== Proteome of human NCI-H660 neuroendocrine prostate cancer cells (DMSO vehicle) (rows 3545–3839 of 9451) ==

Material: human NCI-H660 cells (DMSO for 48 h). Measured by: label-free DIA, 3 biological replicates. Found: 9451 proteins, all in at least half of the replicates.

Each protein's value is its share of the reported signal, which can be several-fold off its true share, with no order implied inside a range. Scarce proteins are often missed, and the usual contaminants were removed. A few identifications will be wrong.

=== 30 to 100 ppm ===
- ABCB6 ATP-binding cassette sub-family B member 6 [Q9NP58]
- ABCB8 Mitochondrial potassium channel ATP-binding subunit [Q9NUT2]
- ACOX3 Peroxisomal acyl-coenzyme A oxidase 3 [O15254]
- ADAM17 Disintegrin and metalloproteinase domain-containing protein 17 [P78536]
- ADD2 Beta-adducin [P35612]
- ADIPOR1 Adiponectin receptor protein 1 [Q96A54]
- ADO 2-aminoethanethiol dioxygenase [Q96SZ5]
- AFF4 AF4/FMR2 family member 4 [Q9UHB7]
- AFG1L AFG1-like ATPase [Q8WV93]
- AGPAT3 1-acyl-sn-glycerol-3-phosphate acyltransferase gamma [Q9NRZ7]
- AGTPBP1 Cytosolic carboxypeptidase 1 [Q9UPW5]
- AIFM2 Ferroptosis suppressor protein 1 [Q9BRQ8]
- ANKRD17 Ankyrin repeat domain-containing protein 17 [O75179]
- ANKZF1 tRNA endonuclease ANKZF1 [Q9H8Y5]
- ANLN Anillin [Q9NQW6]
- AP1S2 AP-1 complex subunit sigma-2 [P56377]
- AP3B2 AP-3 complex subunit beta-2 [Q13367]
- APIP Methylthioribulose-1-phosphate dehydratase [Q96GX9]
- ARFGEF2 Brefeldin A-inhibited guanine nucleotide-exchange protein 2 [Q9Y6D5]
- ARHGAP5 Rho GTPase-activating protein 5 [Q13017]
- ARHGEF1 Rho guanine nucleotide exchange factor 1 [Q92888]
- ARL2BP ADP-ribosylation factor-like protein 2-binding protein [Q9Y2Y0]
- ARPIN Arpin [Q7Z6K5]
- ASCC3 Activating signal cointegrator 1 complex subunit 3 [Q8N3C0]
- ASPM Abnormal spindle-like microcephaly-associated protein [Q8IZT6]
- ATG101 Autophagy-related protein 101 [Q9BSB4]
- ATG2B Autophagy-related protein 2 homolog B [Q96BY7]
- ATG4B Cysteine protease ATG4B [Q9Y4P1]
- ATL2 Atlastin-2 [Q8NHH9]
- ATP11C Phospholipid-transporting ATPase IG [Q8NB49]
- ATP6V1D V-type proton ATPase subunit D [Q9Y5K8]
- ATPAF2 ATP synthase mitochondrial F1 complex assembly factor 2 [Q8N5M1]
- ATXN2 Ataxin-2 [Q99700]
- BAG2 BAG family molecular chaperone regulator 2 [O95816]
- BRAF Serine/threonine-protein kinase B-raf [P15056]
- BRCC3 Lys-63-specific deubiquitinase BRCC36 [P46736]
- C11orf98 Uncharacterized protein C11orf98 [E9PRG8]
- C2CD2L Phospholipid transfer protein C2CD2L [O14523]
- C5orf22 UPF0489 protein C5orf22 [Q49AR2]
- CALU Calumenin [O43852]
- CANT1 Soluble calcium-activated nucleotidase 1 [Q8WVQ1]
- CAPN7 Calpain-7 [Q9Y6W3]
- CAT Catalase [P04040]
- CCDC71 Coiled-coil domain-containing protein 71 [Q8IV32]
- CCDC71L Coiled-coil domain-containing protein 71L [Q8N9Z2]
- CCNB2 G2/mitotic-specific cyclin-B2 [O95067]
- CCNE2 G1/S-specific cyclin-E2 [O96020]
- CDC42BPA Serine/threonine-protein kinase MRCK alpha [Q5VT25]
- CDC42BPB Serine/threonine-protein kinase MRCK beta [Q9Y5S2]
- CDKN2C Cyclin-dependent kinase 4 inhibitor C [P42773]
- CDV3 Protein CDV3 homolog [Q9UKY7]
- CEP192 Centrosomal protein of 192 kDa [Q8TEP8]
- CHD8 Chromodomain-helicase-DNA-binding protein 8 [Q9HCK8]
- CHMP4A Charged multivesicular body protein 4a [Q9BY43]
- CIP2A Protein CIP2A [Q8TCG1]
- CLDN3 Claudin-3 [O15551]
- CLPB Mitochondrial disaggregase [Q9H078]
- CMC2 COX assembly mitochondrial protein 2 homolog [Q9NRP2]
- CNOT2 CCR4-NOT transcription complex subunit 2 [Q9NZN8]
- COIL Coilin [P38432]
- COMMD7 COMM domain-containing protein 7 [Q86VX2]
- COPS7A COP9 signalosome complex subunit 7a [Q9UBW8]
- COQ3 Ubiquinone biosynthesis O-methyltransferase, mitochondrial [Q9NZJ6]
- COQ8B Atypical kinase COQ8B, mitochondrial [Q96D53]
- CPM Carboxypeptidase M [P14384]
- CRTAP Cartilage-associated protein [O75718]
- CSGALNACT2 Chondroitin sulfate N-acetylgalactosaminyltransferase 2 [Q8N6G5]
- CTHRC1 Collagen triple helix repeat-containing protein 1 [Q96CG8]
- CTR9 RNA polymerase-associated protein CTR9 homolog [Q6PD62]
- CTSA Lysosomal protective protein [P10619]
- CTSC Dipeptidyl peptidase 1 [P53634]
- CXADR Coxsackievirus and adenovirus receptor [P78310]
- CYB5A Cytochrome b5 [P00167]
- D2HGDH D-2-hydroxyglutarate dehydrogenase, mitochondrial [Q8N465]
- DCTN4 Dynactin subunit 4 [Q9UJW0]
- DDX10 Probable ATP-dependent RNA helicase DDX10 [Q13206]
- DHX35 Probable ATP-dependent RNA helicase DHX35 [Q9H5Z1]
- DHX37 Probable ATP-dependent RNA helicase DHX37 [Q8IY37]
- DIAPH3 Protein diaphanous homolog 3 [Q9NSV4]
- DMAC1 Distal membrane-arm assembly complex protein 1 [Q96GE9]
- DNAJC19 Mitochondrial import inner membrane translocase subunit TIM14 [Q96DA6]
- DNM3 Dynamin-3 [Q9UQ16]
- DYNLT3 Dynein light chain Tctex-type 3 [P51808]
- DYRK1A Dual specificity tyrosine-phosphorylation-regulated kinase 1A [Q13627]
- ECT2 Protein ECT2 [Q9H8V3]
- EFR3A Protein EFR3 homolog A [Q14156]
- EIF4B Eukaryotic translation initiation factor 4B [P23588]
- EIF4E2 Eukaryotic translation initiation factor 4E type 2 [O60573]
- ENOSF1 Mitochondrial enolase superfamily member 1 [Q7L5Y1]
- EPM2AIP1 EPM2A-interacting protein 1 [Q7L775]
- EPS15L1 Epidermal growth factor receptor substrate 15-like 1 [Q9UBC2]
- ERCC2 General transcription and DNA repair factor IIH helicase subunit XPD [P18074]
- EXOSC6 Exosome complex component MTR3 [Q5RKV6]
- EXOSC8 Exosome complex component RRP43 [Q96B26]
- FADS1 Acyl-CoA (8-3)-desaturase [O60427]
- FAM234B Protein FAM234B [A2RU67]
- FANCI Fanconi anemia group I protein [Q9NVI1]
- FITM2 Acyl-coenzyme A diphosphatase FITM2 [Q8N6M3]
- FKBP11 Peptidyl-prolyl cis-trans isomerase FKBP11 [Q9NYL4]
- FN3KRP Ketosamine-3-kinase [Q9HA64]
- FTSJ1 tRNA (cytidine(32)/guanosine(34)-2'-O)-methyltransferase [Q9UET6]
- GADD45GIP1 Large ribosomal subunit protein mL64 [Q8TAE8]
- GALE UDP-glucose 4-epimerase [Q14376]
- GALM Galactose mutarotase [Q96C23]
- GATAD1 GATA zinc finger domain-containing protein 1 [Q8WUU5]
- GCH1 GTP cyclohydrolase 1 [P30793]
- GHDC GH3 domain-containing protein [Q8N2G8]
- GIPC1 PDZ domain-containing protein GIPC1 [O14908]
- GLS2 Glutaminase liver isoform, mitochondrial [Q9UI32]
- GNB1L Guanine nucleotide-binding protein subunit beta-like protein 1 [Q9BYB4]
- GNB5 Guanine nucleotide-binding protein subunit beta-5 [O14775]
- GNPDA2 Glucosamine-6-phosphate deaminase 2 [Q8TDQ7]
- GOSR2 Golgi SNAP receptor complex member 2 [O14653]
- GRIK3 Glutamate receptor ionotropic, kainate 3 [Q13003]
- GTF2E1 General transcription factor IIE subunit 1 [P29083]
- GTPBP1 GTP-binding protein 1 [O00178]
- GXYLT1 Glucoside xylosyltransferase 1 [Q4G148]
- HIP1R Huntingtin-interacting protein 1-related protein [O75146]
- HPS6 BLOC-2 complex member HPS6 [Q86YV9]
- HUS1 Checkpoint protein HUS1 [O60921]
- IGSF3 Immunoglobulin superfamily member 3 [O75054]
- IGSF8 Immunoglobulin superfamily member 8 [Q969P0]
- INPP4B Inositol polyphosphate 4-phosphatase type II [O15327]
- INTS14 Integrator complex subunit 14 [Q96SY0]
- INTS6 Integrator complex subunit 6 [Q9UL03]
- ITFG1 T-cell immunomodulatory protein [Q8TB96]
- ITGA3 Integrin alpha-3 [P26006]
- IVNS1ABP Influenza virus NS1A-binding protein [Q9Y6Y0]
- KDM2B Lysine-specific demethylase 2B [Q8NHM5]
- KDM4A Lysine-specific demethylase 4A [O75164]
- KDM4B Lysine-specific demethylase 4B [O94953]
- KIF5C Kinesin heavy chain isoform 5C [O60282]
- LMF2 Lipase maturation factor 2 [Q9BU23]
- LPAR2 Lysophosphatidic acid receptor 2 [Q9HBW0]
- LTN1 E3 ubiquitin-protein ligase listerin [O94822]
- LYPLA2 Acyl-protein thioesterase 2 [O95372]
- M6PR Cation-dependent mannose-6-phosphate receptor [P20645]
- MAN1B1 Endoplasmic reticulum mannosyl-oligosaccharide 1,2-alpha-mannosidase [Q9UKM7]
- MAP2K7 Dual specificity mitogen-activated protein kinase kinase 7 [O14733]
- MARCKSL1 MARCKS-related protein [P49006]
- MBD2 Methyl-CpG-binding domain protein 2 [Q9UBB5]
- MCFD2 Multiple coagulation factor deficiency protein 2 [Q8NI22]
- MDP1 Magnesium-dependent phosphatase 1 [Q86V88]
- ME3 NADP-dependent malic enzyme, mitochondrial [Q16798]
- METTL26 Methyltransferase-like 26 [Q96S19]
- MGAT2 Alpha-1,6-mannosyl-glycoprotein 2-beta-N-acetylglucosaminyltransferase [Q10469]
- MICAL1 [F-actin]-monooxygenase MICAL1 [Q8TDZ2]
- MICU2 Calcium uptake protein 2, mitochondrial [Q8IYU8]
- MIS18BP1 Mis18-binding protein 1 [Q6P0N0]
- MORC2 ATPase MORC2 [Q9Y6X9]
- MRPL35 Large ribosomal subunit protein bL35m [Q9NZE8]
- MRPS14 Small ribosomal subunit protein uS14m [O60783]
- MT-ND5 NADH-ubiquinone oxidoreductase chain 5 [P03915]
- MYO5B Unconventional myosin-Vb [Q9ULV0]
- NAA20 N-alpha-acetyltransferase 20 [P61599]
- NAA35 N-alpha-acetyltransferase 35, NatC auxiliary subunit [Q5VZE5]
- NAT14 Probable N-acetyltransferase 14 [Q8WUY8]
- NAV1 Neuron navigator 1 [Q8NEY1]
- NDUFB4 NADH dehydrogenase [ubiquinone] 1 beta subcomplex subunit 4 [O95168]
- NEDD4 E3 ubiquitin-protein ligase NEDD4 [P46934]
- NEFL Neurofilament light polypeptide [P07196]
- NISCH Nischarin [Q9Y2I1]
- NME3 Nucleoside diphosphate kinase 3 [Q13232]
- NOA1 Nitric oxide-associated protein 1 [Q8NC60]
- NSUN4 5-cytosine rRNA methyltransferase NSUN4 [Q96CB9]
- NSUN5 28S rRNA (cytosine-C(5))-methyltransferase [Q96P11]
- NUDT8 Mitochondrial coenzyme A diphosphatase NUDT8 [Q8WV74]
- NVL Nuclear valosin-containing protein-like [O15381]
- OGDHL 2-oxoglutarate dehydrogenase-like, mitochondrial [Q9ULD0]
- OPLAH 5-oxoprolinase [O14841]
- OSBPL1A Oxysterol-binding protein-related protein 1 [Q9BXW6]
- OSBPL6 Oxysterol-binding protein-related protein 6 [Q9BZF3]
- OXSM 3-oxoacyl-[acyl-carrier-protein] synthase, mitochondrial [Q9NWU1]
- PACC1 Proton-activated chloride channel [Q9H813]
- PALS2 Protein PALS2 [Q9NZW5]
- PC Pyruvate carboxylase, mitochondrial [P11498]
- PCF11 Pre-mRNA cleavage complex 2 protein Pcf11 [O94913]
- PCIF1 mRNA (2'-O-methyladenosine-N(6)-)-methyltransferase [Q9H4Z3]
- PDPR Pyruvate dehydrogenase phosphatase regulatory subunit, mitochondrial [Q8NCN5]
- PEX19 Peroxisomal biogenesis factor 19 [P40855]
- PFKFB4 6-phosphofructo-2-kinase/fructose-2,6-bisphosphatase 4 [Q16877]
- PHF10 PHD finger protein 10 [Q8WUB8]
- PHF14 PHD finger protein 14 [O94880]
- PHYHIPL Phytanoyl-CoA hydroxylase-interacting protein-like [Q96FC7]
- PI4K2B Phosphatidylinositol 4-kinase type 2-beta [Q8TCG2]
- PIK3C2B Phosphatidylinositol 4-phosphate 3-kinase C2 domain-containing subunit beta [O00750]
- PIMREG Protein PIMREG [Q9BSJ6]
- PLEKHA6 Pleckstrin homology domain-containing family A member 6 [Q9Y2H5]
- PLEKHF2 Pleckstrin homology domain-containing family F member 2 [Q9H8W4]
- PLPP2 Phospholipid phosphatase 2 [O43688]
- PMS2 Mismatch repair endonuclease PMS2 [P54278]
- PNO1 RNA-binding protein PNO1 [Q9NRX1]
- POLR1D DNA-directed RNA polymerases I and III subunit RPAC2 [P0DPB6]
- POLR2H DNA-directed RNA polymerases I, II, and III subunit RPABC3 [P52434]
- POLR2I DNA-directed RNA polymerase II subunit RPB9 [P36954]
- PON2 Serum paraoxonase/arylesterase 2 [Q15165]
- PPHLN1 Periphilin-1 [Q8NEY8]
- PPIE Peptidyl-prolyl cis-trans isomerase E [Q9UNP9]
- PPM1A Protein phosphatase 1A [P35813]
- PPP2R5A Serine/threonine-protein phosphatase 2A 56 kDa regulatory subunit alpha isoform [Q15172]
- PRR14 Proline-rich protein 14 [Q9BWN1]
- PRR36 Proline-rich protein 36 [Q9H6K5]
- PRRC1 Protein PRRC1 [Q96M27]
- PTPRK Receptor-type tyrosine-protein phosphatase kappa [Q15262]
- PURA Transcriptional activator protein Pur-alpha [Q00577]
- R3HDM4 R3H domain-containing protein 4 [Q96D70]
- RAB28 Ras-related protein Rab-28 [P51157]
- RAP1GAP2 Rap1 GTPase-activating protein 2 [Q684P5]
- RASA1 Ras GTPase-activating protein 1 [P20936]
- RBM23 Probable RNA-binding protein 23 [Q86U06]
- RBM27 RNA-binding protein 27 [Q9P2N5]
- RBM45 RNA-binding protein 45 [Q8IUH3]
- RBM5 RNA-binding protein 5 [P52756]
- REPS1 RalBP1-associated Eps domain-containing protein 1 [Q96D71]
- REXO4 RNA exonuclease 4 [Q9GZR2]
- RFX1 MHC class II regulatory factor RFX1 [P22670]
- RGS12 Regulator of G-protein signaling 12 [O14924]
- RHPN2 Rhophilin-2 [Q8IUC4]
- RIOX2 Ribosomal oxygenase 2 [Q8IUF8]
- RNASET2 Ribonuclease T2 [O00584]
- RNF126 E3 ubiquitin-protein ligase RNF126 [Q9BV68]
- RNF213 E3 ubiquitin-protein ligase RNF213 [Q63HN8]
- RPP30 Ribonuclease P protein subunit p30 [P78346]
- RPS6KB2 Ribosomal protein S6 kinase beta-2 [Q9UBS0]
- RXRB Retinoic acid receptor RXR-beta [P28702]
- SAMD9 Sterile alpha motif domain-containing protein 9 [Q5K651]
- SAP30 Histone deacetylase complex subunit SAP30 [O75446]
- SCG3 Secretogranin-3 [Q8WXD2]
- SCO1 Protein SCO1 homolog, mitochondrial [O75880]
- SEC62 Translocation protein SEC62 [Q99442]
- SELENOI Ethanolaminephosphotransferase 1 [Q9C0D9]
- SEPSECS O-phosphoseryl-tRNA(Sec) selenium transferase [Q9HD40]
- SEPTIN5 Septin-5 [Q99719]
- SERINC3 Serine incorporator 3 [Q13530]
- SERPINF1 Pigment epithelium-derived factor [P36955]
- SLC12A2 Solute carrier family 12 member 2 [P55011]
- SLC30A7 Zinc transporter 7 [Q8NEW0]
- SLC35E1 Solute carrier family 35 member E1 [Q96K37]
- SLC36A1 Proton-coupled amino acid transporter 1 [Q7Z2H8]
- SMG1 Serine/threonine-protein kinase SMG1 [Q96Q15]
- SMPDL3A Cyclic GMP-AMP phosphodiesterase SMPDL3A [Q92484]
- SMYD3 Histone-lysine N-methyltransferase SMYD3 [Q9H7B4]
- SNIP1 Smad nuclear-interacting protein 1 [Q8TAD8]
- SORL1 Sortilin-related receptor [Q92673]
- SORT1 Sortilin [Q99523]
- SPTLC2 Serine palmitoyltransferase 2 [O15270]
- SSH3 Protein phosphatase Slingshot homolog 3 [Q8TE77]
- STAT2 Signal transducer and activator of transcription 2 [P52630]
- STON2 Stonin-2 [Q8WXE9]
- STX16 Syntaxin-16 [O14662]
- STX17 Syntaxin-17 [P56962]
- SUZ12 Polycomb protein SUZ12 [Q15022]
- SV2A Synaptic vesicle glycoprotein 2A [Q7L0J3]
- SYNE3 Nesprin-3 [Q6ZMZ3]
- TAF5 Transcription initiation factor TFIID subunit 5 [Q15542]
- TBC1D5 TBC1 domain family member 5 [Q92609]
- THG1L Probable tRNA(His) guanylyltransferase [Q9NWX6]
- THUMPD3 tRNA (guanine(6)-N(2))-methyltransferase THUMP3 [Q9BV44]
- TMEM147 BOS complex subunit TMEM147 [Q9BVK8]
- TMEM87A Transmembrane protein 87A [Q8NBN3]
- TMX3 Protein disulfide-isomerase TMX3 [Q96JJ7]
- TOP3A DNA topoisomerase 3-alpha [Q13472]
- TOR1B Torsin-1B [O14657]
- TP73 Tumor protein p73 [O15350]
- TRAM1 Translocating chain-associated membrane protein 1 [Q15629]
- TRIM27 Zinc finger protein RFP [P14373]
- TRIM47 E3 ubiquitin-protein ligase TRIM47 [Q96LD4]
- TRMT61A tRNA (adenine(58)-N(1))-methyltransferase catalytic subunit TRMT61A [Q96FX7]
- TRNT1 CCA tRNA nucleotidyltransferase 1, mitochondrial [Q96Q11]
- TRUB1 Pseudouridylate synthase TRUB1 [Q8WWH5]
- TSTD1 Thiosulfate:glutathione sulfurtransferase [Q8NFU3]
- TTI1 TELO2-interacting protein 1 homolog [O43156]
- TXLNA Alpha-taxilin [P40222]
- UBAC2 Ubiquitin-associated domain-containing protein 2 [Q8NBM4]
- UBAP1 Ubiquitin-associated protein 1 [Q9NZ09]
- UBE2L6 Ubiquitin/ISG15-conjugating enzyme E2 L6 [O14933]
- UBL5 Ubiquitin-like protein 5 [Q9BZL1]
- UBP1 Upstream-binding protein 1 [Q9NZI7]
- URM1 Ubiquitin-related modifier 1 [Q9BTM9]
- UVSSA UV-stimulated scaffold protein A [Q2YD98]
- VASP Vasodilator-stimulated phosphoprotein [P50552]
- VIRMA Protein virilizer homolog [Q69YN4]
- VPS37C Vacuolar protein sorting-associated protein 37C [A5D8V6]
- VPS52 Vacuolar protein sorting-associated protein 52 homolog [Q8N1B4]
- VPS8 Vacuolar protein sorting-associated protein 8 homolog [Q8N3P4]
- WDR82 WD repeat-containing protein 82 [Q6UXN9]
- YIPF3 Protein YIPF3 [Q9GZM5]
- YTHDC2 3'-5' RNA helicase YTHDC2 [Q9H6S0]
- YTHDF3 YTH domain-containing family protein 3 [Q7Z739]
- ZC3HC1 Zinc finger C3HC-type protein 1 [Q86WB0]
- ZIC2 Zinc finger protein ZIC 2 [O95409]
- ZNF24 Zinc finger protein 24 [P17028]
- ZNF503 Zinc finger protein 503 [Q96F45]
- ZNF708 Zinc finger protein 708 [P17019]
- ZNF740 Zinc finger protein 740 [Q8NDX6]